Danio rerio Serine/threonine-protein phosphatase (ppp5c)

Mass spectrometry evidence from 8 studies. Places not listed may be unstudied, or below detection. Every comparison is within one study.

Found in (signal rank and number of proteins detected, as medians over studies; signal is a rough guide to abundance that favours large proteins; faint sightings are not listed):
• embryo; no. 530 of 3800 (1 study)
• sperm; no. 690 of 4700 (1 study)
• gastrointestinal tract; no. 680 of 1700 (1 study)
• PAC2 cells; no. 1400 of 6400 (1 study)
• ventricle; no. 1300 of 5000 (1 study)
• atrium; no. 1800 of 5300 (1 study)
• liver; no. 2100 of 5200 (1 study)
• eye; no. 1700 of 2700 (1 study)
• larval trunk; no. 2700 of 5700 (1 study)

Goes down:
• day 28 (late stationary phase) vs day 4 (early exponential phase), in zebrafish PAC2 embryonic cell line cultured cells: 1.7x (n=3)